# gltB (Glutamate synthase, large subunit) in Pseudomonas putida

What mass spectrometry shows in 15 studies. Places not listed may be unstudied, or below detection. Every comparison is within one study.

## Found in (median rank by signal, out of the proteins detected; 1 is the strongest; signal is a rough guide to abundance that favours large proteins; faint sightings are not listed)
* cultured cells [no. 84 of 2000 (14 studies, middle half 57 to 150)]

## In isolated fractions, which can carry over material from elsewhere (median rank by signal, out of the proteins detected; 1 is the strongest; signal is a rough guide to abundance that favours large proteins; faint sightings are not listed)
* cultured cells, membranes [no. 400 of 2400 (1 study)]

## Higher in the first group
* Pseudomonas putida KT2440 strain HGL0640 cultured in M9 glucose medium; isoprenol vs no isoprenol: 1.7-fold (n=3)

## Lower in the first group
* membrane-enriched fraction of cultured Pseudomonas putida BIRD-1 ΔaepXVW mutant cells; 2-aminoethylphosphonate as sole phosphorus source vs low phosphate: 1.9-fold (n=3)
* engineered Pseudomonas putida KT2440 strain 2162 cells; gacA deletion vs parent strain: 2.3-fold (n=4)
* Pseudomonas putida KT2440 wild-type strain cultures; acetate vs glucose as carbon source: 1.5-fold (n=3)
* cells of engineered Pseudomonas putida KT2440 strains; evolved strain LSM1 vs parental strain JE3692, both in high sugar mixture medium: 1.9-fold (n=4)
* Pseudomonas putida KT2440 engineered strain 2595; 48 h vs 8 h in tubes: 1.6-fold (n=3)
* Pseudomonas putida KT2440 isoprenol-producing CRISPRi strains; CRISPRi of PP_0813, PP_0814, PP_1769 vs control strain: 1.9-fold (n=3)
* Pseudomonas putida KT2440 isoprenol-producing CRISPRi strains; CRISPRi of PP_0813, PP_0815, PP_1317 vs control strain: 1.5-fold (n=3)
* Pseudomonas putida KT2440 CRISPRi strains engineered for isoprenol production; CRISPRi PP_0368+PP_0751+PP_0812+PP_0815 vs control strain: 1.5-fold (n=3)
* Pseudomonas putida KT2440 CRISPRi strains engineered for isoprenol production; CRISPRi PP_0368+PP_0812+PP_0813+PP_0815 vs control strain: 1.6-fold (n=3)
* Pseudomonas putida KT2440 CRISPRi strains engineered for isoprenol production; CRISPRi PP_0368+PP_0812+PP_0815+PP_2136 vs control strain: 1.5-fold (n=3)
* Pseudomonas putida KT2440 CRISPRi strains engineered for isoprenol production; CRISPRi PP_0812+PP_0813+PP_0814 vs control strain: 1.5-fold (n=3); this study has 3 more such comparisons